Title: PLP1, Myelin proteolipid protein in Homo sapiens

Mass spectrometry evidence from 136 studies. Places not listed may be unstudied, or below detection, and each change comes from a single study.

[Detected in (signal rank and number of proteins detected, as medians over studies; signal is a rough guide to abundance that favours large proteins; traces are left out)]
* temporal cortex — rank 2 of 4800 (2 studies, 1 to 2)
* brainstem — rank 2 of 4000 (1 study)
* parietal cortex — rank 3 of 3700 (1 study)
* amygdala — rank 3 of 1700 (1 study)
* brain — rank 6 of 3200 (8 studies, middle half 3 to 58)
* white matter — rank 5 of 2000 (6 studies, 1 to 65)
* occipital cortex — rank 8 of 3800 (1 study)
* substantia nigra — rank 8 of 3200 (4 studies, 1 to 44)
* motor cortex — rank 8 of 3000 (1 study)
* cerebellar cortex — rank 7 of 1500 (1 study)
* temporal lobe — rank 16 of 3800 (1 study)
* cerebral cortex — rank 22 of 5500 (5 studies, 3 to 38)
* cerebellum — rank 19 of 3700 (5 studies, 7 to 500)
* glioblastoma — rank 17 of 2300 (3 studies, 10 to 44)
* sensorimotor cortex — rank 22 of 3200 (1 study)
* hippocampus — rank 26 of 4100 (4 studies, 4 to 92)
* frontal cortex — rank 30 of 3500 (6 studies, 7 to 500)
* medulla oblongata — rank 28 of 2900 (1 study)
* middle temporal gyrus — rank 49 of 3200 (1 study)
* entorhinal cortex — rank 62 of 4800 (1 study)
* olfactory bulb — rank 54 of 3000 (2 studies, 2 to 110)
* dentate gyrus — rank 81 of 4900 (1 study)
* brain parenchyma — rank 34 of 570 (1 study)
* high-grade glioma — rank 90 of 3500 (2 studies, 12 to 170)
* CA1 region of hippocampus — rank 120 of 5300 (1 study)
* trigeminal ganglion — rank 140 of 2300 (1 study)
* Purkinje cells — rank 220 of 3400 (1 study)
* prefrontal cortex — rank 160 of 1600 (3 studies, 20 to 680)
* premotor cortex — rank 260 of 3700 (1 study)
* brain capillary — rank 92 of 390 (1 study)
* perirhinal cortex — rank 420 of 4900 (1 study)
* cerebral arteries — rank 150 of 430 (1 study)
* glioblastoma tumor — rank 420 of 3100 (1 study)
* dorsolateral prefrontal cortex — rank 460 of 2800 (1 study)
* anterior lens capsule — rank 830 of 5500 (1 study)
* LGG275 astrocytoma cells — rank 830 of 5300 (1 study)
* thyroid — rank 520 of 1900 (1 study)
* sural nerve — rank 410 of 920 (1 study)
* MelJuSo cells — rank 1300 of 6700 (1 study)
* midbrain organoids — rank 1400 of 6300 (1 study)
* differentiated neural progenitor cells — rank 1300 of 5900 (1 study)
* LN-229 cells — rank 570 of 1100 (1 study)
* thoracic aorta — rank 1500 of 6800 (1 study)
* diffuse intrinsic pontine glioma cells — rank 1200 of 3800 (1 study)
* meninges — rank 990 of 2800 (2 studies, 65 to 1900)
* WM239A cells — rank 1600 of 7200 (1 study)
* olfactory mucosa — rank 1300 of 3300 (1 study)
* temporal artery — rank 1600 of 4200 (1 study)
* iPSC-derived dopaminergic neurons — rank 2300 of 8800 (1 study)
* intermediate monocytes — rank 1700 of 4100 (1 study)
* stem cell-derived cerebral organoids — rank 2000 of 5600 (1 study)
* semen — rank 1100 of 1800 (1 study)
* neural progenitor cells — rank 2400 of 7500 (2 studies, 540 to 4300)
* left ventricle — rank 2300 of 6700 (2 studies, 710 to 3900)
* melanoma — rank 2400 of 7400 (2 studies, 890 to 4000)
* iPSC-derived neuronal cells — rank 2600 of 7600 (1 study)
* SW1463 cells — rank 2900 of 8600 (1 study)
* cortical organoids — rank 2300 of 4900 (1 study)
* skull — rank 2400 of 5100 (1 study)
* SK-MEL-239 cells — rank 2400 of 4700 (1 study)
* lung — rank 3400 of 9800 (2 studies, 1700 to 5200)
* MIA PaCa-2 cells — rank 3200 of 8600 (1 study)
* colon — rank 2300 of 4400 (2 studies, 120 to 4600)
* D283 Med cells — rank 3600 of 9600 (1 study)
* right atrial appendage — rank 2300 of 3900 (1 study)
* cerebral organoids — rank 2800 of 5400 (3 studies, 2800 to 4000)
* iPSC-derived astrocytes — rank 3300 of 6900 (3 studies, 2400 to 4200)
* K029A cells — rank 3200 of 6600 (1 study)
* MEL202 R625G-DEG cells — rank 3800 of 7900 (1 study)
* heart — rank 2800 of 4200 (1 study)
* breast — rank 3700 of 7300 (1 study)
* occipital artery — rank 2800 of 4200 (1 study)
* SK-MEL-2 cells — rank 3700 of 6600 (1 study)
* neural stem cells — rank 4500 of 8400 (2 studies)
* granulosa cells — rank 3800 of 5700 (1 study)
* craniopharyngioma — rank 3700 of 5300 (1 study)
* AML cells — rank 4200 of 6600 (1 study)
* A375 cells — rank 4400 of 7100 (2 studies, 3800 to 5000)
* iPSC-derived astrocytes (Homo sapiens with JC polyomavirus) — rank 5000 of 7600 (1 study)
* medulloblastoma — rank 5600 of 8200 (1 study)
* SK-MEL-28 cells — rank 6400 of 11000 (1 study)
* medulloblastoma tumor — rank 5700 of 8300 (1 study)
* iPSC-derived neural cells — rank 5700 of 8300 (1 study)
* colorectal tumor — rank 6400 of 10000 (1 study)
* LS180 cells — rank 7300 of 11000 (1 study)

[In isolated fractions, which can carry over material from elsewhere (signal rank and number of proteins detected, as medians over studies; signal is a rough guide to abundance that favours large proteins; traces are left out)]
* substantia nigra, neuromelanin granules — rank 1 of 1800 (1 study)
* middle frontal gyrus, membranes — rank 1 of 1700 (1 study)
* spinal cord, synaptoneurosomes — rank 3 of 5500 (1 study)
* hippocampus, extracellular matrix — rank 1 of 500 (1 study)
* cerebellum, extracellular matrix — rank 1 of 390 (1 study)
* prefrontal cortex, extracellular matrix — rank 1 of 350 (1 study)
* subventricular zone, extracellular matrix — rank 2 of 700 (1 study)
* parietal cortex, extracellular matrix — rank 2 of 590 (1 study)
* cingulate gyrus, sarkosyl-insoluble fraction — rank 3 of 1100 (1 study)
* cerebral cortex, synaptoneurosomes — rank 8 of 5400 (1 study)
* brain, extracellular matrix — rank 7 of 1200 (1 study)
* white matter, extracellular vesicles — rank 14 of 3500 (1 study)
* hippocampus, RIPA buffer extract — rank 17 of 4200 (1 study)
* spinal cord, insoluble fraction — rank 7 of 690 (1 study)
* prefrontal cortex, large extracellular vesicles — rank 10 of 1100 (1 study)
* frontal cortex, aggregate-depleted supernatant — rank 14 of 1500 (1 study)
* frontal cortex, extracellular matrix — rank 11 of 900 (1 study)
* cerebral cortex, microvessels — rank 44 of 6100 (1 study)
* angular gyrus, Sarkosyl-soluble fraction — rank 37 of 4000 (1 study)
* cerebral cortex, sarkosyl-insoluble fraction — rank 25 of 1800 (1 study)
* brain white matter, myelin — rank 44 of 4600 (1 study)
* brain, extracellular vesicles — rank 35 of 2400 (2 studies, 1 to 69)
* prefrontal cortex, small extracellular vesicles — rank 19 of 510 (1 study)
* frontal cortex, sarkosyl-insoluble fraction — rank 39 of 2100 (1 study)
* frontal cortex, high-speed pellet — rank 72 of 1100 (1 study)
* angular gyrus, sarkosyl-insoluble fraction — rank 200 of 7500 (1 study)
* substantia nigra pars compacta, neuromelanin granules — rank 94 of 1200 (1 study)
* OMM2.5 cells, extracellular vesicles — rank 120 of 1600 (1 study)
* brain microvessels, microvessels — rank 130 of 1600 (1 study)
* brain, sarkosyl-insoluble fraction — rank 170 of 2500 (1 study)
* prefrontal cortex, extracellular vesicles — rank 110 of 820 (1 study)
* cerebral cortex, insoluble fraction — rank 140 of 1200 (1 study)
* brain tumor, extracellular matrix — rank 75 of 340 (1 study)
* iPSC-derived astrocytes, extracellular vesicles — rank 220 of 2700 (1 study)
* hippocampus, extracellular vesicles — rank 130 of 870 (1 study)
* caudate nucleus, extracellular vesicles — rank 140 of 840 (1 study)
* Brodmann area 39 cortex, sarkosyl-insoluble fraction — rank 180 of 1200 (1 study)
* hippocampus, lysis buffer extract — rank 400 of 4300 (1 study)
* brain, total lysate — rank 270 of 1100 (1 study)

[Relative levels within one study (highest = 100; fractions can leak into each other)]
* skin cancer cell lines 100, liver cancer cell lines 12, esophagus cancer cell lines 10, ovary cancer cell lines 10, down to autonomic ganglia cancer cell lines 4
* SK-MEL-3 cells 100, G-361 cells 32, SH-4 cells 17, SK-MEL-1 cells 16, down to RPMI-7951 cells 6
* HuH-6 cells 100, PH5CH hepatocytes 3, HLE cells 1
* Huh-6 cells 100, PH5CH cells 3, HLE cells 1

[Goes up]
* extracellular vesicles isolated from human amniotic fluid | term vs second trimester gestation | 1.8× (n=6)
* human cerebral organoids derived from stem cells | day 25 vs day 0 of differentiation | 1.5× (n=4)
* human cerebral organoids derived from stem cells | day 43 vs day 0 of differentiation | 1.5× (n=4)
* human cerebral organoids derived from stem cells | day 70 vs day 0 of differentiation | 3× (n=4)
* human cerebral organoids derived from stem cells | day 120 vs day 0 of differentiation | 3.4× (n=4)
* human neural stem cells differentiated in culture for 14 days vs human neural stem cells in culture | 14 days of differentiation (PBS) vs undifferentiated | 3.5× (n=3)
* human K029A melanoma cells | pitavastatin (24 h) vs DMSO, in BRAF-inhibitor resistant cells | 1.7× (n=3)
* human ReNcell neural stem cells differentiated into neurons | day 3 vs day 0 of neuronal induction, 2D culture | 2.8× (n=2)
* human ReNcell neural stem cells differentiated into neurons | day 8 vs day 0 of neuronal induction, 2D culture | 3.2× (n=2)
* human ReNcell neural stem cells differentiated into neurons | day 18 vs day 0 of neuronal induction, 2D culture | 1.6× (n=2)
* human ReNcell neural stem cells differentiated into neurons | day 3 vs day 0 of neuronal induction, 3D culture | 2.6× (n=2); this study has 2 more such comparisons

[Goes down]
* human A375 melanoma cells | riboflavin-deficient vs 1 µM riboflavin medium, 144 h | 1.5× (n=5)
* human acute myeloid leukaemia cells | TGS1 knockdown vs control shRNA | 1.5× (n=3)
* brain microvessels isolated from post-mortem human cortex | development group (neonates and infants) vs children and adults | 26× (n=10)
* small extracellular vesicles from the supernatant of human iPSC-derived astrocytes | TNFα and IL-1β stimulation (14 days) vs unstimulated | 4.2× (n=5)
* human K029A melanoma cells | chronic BRAF-inhibitor resistant vs parental, both DMSO-treated | 2.4× (n=3)
* human K029A melanoma cells | pitavastatin plus GGPP vs pitavastatin alone, in BRAF-inhibitor resistant cells | 1.7× (n=3)
* human pluripotent stem cells differentiating into cerebral organoids | 1 day vs 0 min of differentiation | 2.3× (n=4)
* laser-microdissected grey matter of temporal cortex from human post-mortem brain | semantic dementia vs non-demented controls | 2× (n=22)
* laser-microdissected formalin-fixed post-mortem human brain tissue | MS chronic inactive lesion vs control white matter | 9× (n=3)
* laser-microdissected formalin-fixed post-mortem human brain tissue | MS chronic inactive lesion vs MS periplaque white matter | 7.1× (n=3)

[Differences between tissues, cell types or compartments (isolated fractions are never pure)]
* extracellular vesicles isolated by density gradient from postmortem brain tissue of individuals with Alzheimer's disease | density fraction 4 (endo-lysosomal-enriched EVs) vs fraction 1 (plasma membrane-enriched EVs) | 2.6× lower (n=8)
* Homo sapiens | artery vs adjacent parenchyma, non-demented control | 4.5× lower (n=4)
* cortical brain tissue of healthy adult humans | isolated cerebral vessels vs bulk cortical tissue | 6.6× lower (n=4)
* sorted cells of the IDH1-mutant astrocytoma-derived line LGG275 after growth factor withdrawal | CD44-negative GLAST-negative oligodendrocyte-like cells vs CD44-positive GLAST-positive astrocyte-like cells | 1.9× lower (n=3)
* human neural stem cells | nucleus vs cytosol | 1.9× higher (n=4)
* Homo sapiens white matter | purified myelin vs white matter homogenate | 2× higher (n=2)
* laser-microdissected formalin-fixed post-mortem human brain tissue | white matter vs cortex in control brain | 9.4× higher (n=3)